**MGAL_10B092380B aldehyde dehydrogenase (NAD(+)) in Mytilus galloprovincialis [A0A8B6DV58]**

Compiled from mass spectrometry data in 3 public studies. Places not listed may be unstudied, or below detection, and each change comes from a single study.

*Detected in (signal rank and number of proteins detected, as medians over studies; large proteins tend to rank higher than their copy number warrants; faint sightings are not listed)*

- gill	no. 480 of 3600 (1 study)
- oocytes	no. 660 of 2700 (1 study)
- hemocytes	no. 630 of 1100 (1 study)